Proteome of human NCI-H929 myeloma cells overexpressing KANSL2 versus empty-vector controls

KANSL2 is a subunit of the non-specific lethal (NSL) complex, which works with the acetyltransferase KAT8 to acetylate histone H4 at lysine 16 and other substrates. NCI-H929 multiple myeloma cells were engineered to overexpress KANSL2 and compared with cells carrying an empty vector. In myeloma, high KANSL2 has been linked to poor prognosis and to greater sensitivity to HDAC and BET inhibitors.

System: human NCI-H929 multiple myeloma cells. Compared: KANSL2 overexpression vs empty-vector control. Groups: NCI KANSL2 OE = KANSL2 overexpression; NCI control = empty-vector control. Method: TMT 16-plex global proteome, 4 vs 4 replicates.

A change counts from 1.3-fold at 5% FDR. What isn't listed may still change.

Of 8554 proteins tested, 35 were higher and 85 lower in “NCI KANSL2 OE” than in “NCI control”.

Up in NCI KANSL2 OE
Gene name	Accession	Fold
KANSL2	Q9H9L4	3.5x
KCNH3	Q9ULD8	2x
GPRC5D	Q9NZD1	1.9x
DHRS2	Q13268	1.6x
PFN3	P60673	1.6x
CKMT1A	P12532	1.6x
HMGCR	P04035	1.6x
TICRR	Q7Z2Z1	1.5x
ADIPOR2	Q86V24	1.5x
MAGEA6	P43360	1.4x
UGT8	Q16880	1.4x
ENTREP3	P81408	1.4x
CTSV	O60911	1.4x
TFRC	P02786	1.4x
MAN1C1	Q9NR34	1.4x
MPV17L2	Q567V2	1.4x
SERPINI1	Q99574	1.4x
TRAM2	Q15035	1.4x
HMOX1	P09601	1.4x
DYNC2I2	Q96EX3	1.4x
P2RY6	Q15077	1.3x
HELZ2	Q9BYK8	1.3x
HPDL	Q96IR7	1.3x
SELENOT	P62341	1.3x
ROMO1	P60602	1.3x
SMIM26	A0A096LP01	1.3x
AK6	Q9Y3D8	1.3x
VMA21	Q3ZAQ7	1.3x
GNG5/GNG5B	P63218	1.3x
CCND3	P30281	1.3x
FSIP2	Q5CZC0	1.3x
PCLAF	Q15004	1.3x
TM2D3	Q9BRN9	1.3x
EEF1A2	Q05639	1.3x
TSPAN4	O14817	1.3x

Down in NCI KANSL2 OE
Gene	Accession	Fold
RAD51C	O43502	2.7x
TUBB8	Q3ZCM7	2.1x
H2AC21	Q8IUE6	2x
VCX2/VCX3A/VCX/…	Q9H322	1.9x
H1-4	P10412	1.9x
CD40	P25942	1.8x
RPL37	P61927	1.8x
HINT1	P49773	1.8x
HMGN5	P82970	1.8x
HMGN4	O00479	1.7x
H1-3	P16402	1.7x
HMGN3	Q15651	1.7x
CHST11	Q9NPF2	1.7x
INO80D	Q53TQ3	1.7x
DET1	Q7L5Y6	1.6x
NOS1AP	O75052	1.6x
S100A10	P60903	1.6x
CYCS	P99999	1.6x
TLNRD1	Q9H1K6	1.6x
MAPT	P10636	1.6x
C1orf21	Q9H246	1.6x
C11orf54	Q9H0W9	1.5x
IDNK	Q5T6J7	1.5x
APOBR	Q0VD83	1.5x
TMSB4X	P62328	1.5x
ZNF652	Q9Y2D9	1.5x
ZSCAN18	Q8TBC5	1.5x
MBP	P02686	1.5x
SCRN1	Q12765	1.5x
SMAD3	P84022	1.5x
LGALS3	P17931	1.5x
PRKCB	P05771	1.4x
MTRFR	Q9H3J6	1.4x
LY9	Q9HBG7	1.4x
NCKAP1L	P55160	1.4x
RRBP1	Q9P2E9	1.4x
FADS3	Q9Y5Q0	1.4x
RPL29	P47914	1.4x
CBX1	P83916	1.4x
GBP1	P32455	1.4x
FAM241A	Q8N8J7	1.4x
ADPGK	Q9BRR6	1.4x
PDGFRL	Q15198	1.4x
SH3BGRL2	Q9UJC5	1.4x
PPM1E	Q8WY54	1.4x
TXNDC17	Q9BRA2	1.4x
ATP5IF1	Q9UII2	1.4x
ZFTA	C9JLR9	1.4x
GLRX	P35754	1.4x
AIM2	O14862	1.4x
LRRC75A	Q8NAA5	1.4x
PDGFB	P01127	1.4x
GLIPR1	P48060	1.4x
HIBADH	P31937	1.4x
RNF2	Q99496	1.4x
BMF	Q96LC9	1.3x
CHRM3	P20309	1.3x
PLAG1	Q6DJT9	1.3x
TSHR	P16473	1.3x
SNX9	Q9Y5X1	1.3x
TMEM154	Q6P9G4	1.3x
MINDY1	Q8N5J2	1.3x
PRG4	Q92954	1.3x
SH3BGRL	O75368	1.3x
L1RE1	Q9UN81	1.3x
RAVER2	Q9HCJ3	1.3x
FAH	P16930	1.3x
APOBEC3F	Q8IUX4	1.3x
GBE1	Q04446	1.3x
EVL	Q9UI08	1.3x
CEACAM1/CEACAM8	P13688	1.3x
MSL3B	P0C860	1.3x
PLEKHA2	Q9HB19	1.3x
ARHGAP25	P42331	1.3x
EVI2A	P22794	1.3x
TRIM14	Q14142	1.3x
TNFRSF10D	Q9UBN6	1.3x
MARK1	Q9P0L2	1.3x
COL4A4	P53420	1.3x
DAP	P51397	1.3x
ZNF76	P36508	1.3x
TMLHE	Q9NVH6	1.3x
GNAI1	P63096	1.3x
MTSS1	O43312	1.3x
EP400P1	Q6ZTU2	1.3x

KANSL2 itself is the most increased protein, at about 3.5-fold. Among the decreased proteins are chromatin components, including linker histones H1.3 and H1.4 and the nucleosome-binding proteins HMGN3, HMGN4 and HMGN5. The myeloma surface antigen GPRC5D is among the increased proteins.